== TP53-binding protein 1 (tp53bp1), Danio rerio [A0A8M6YZZ7] ==

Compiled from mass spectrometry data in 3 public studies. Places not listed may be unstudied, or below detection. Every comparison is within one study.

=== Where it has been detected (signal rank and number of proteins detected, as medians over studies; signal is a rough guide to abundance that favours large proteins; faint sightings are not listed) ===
- PAC2 cells | no. 1400 of 6400 (1 study)
- larval trunk | no. 1600 of 6800 (1 study)
- embryo | no. 4000 of 7700 (1 study)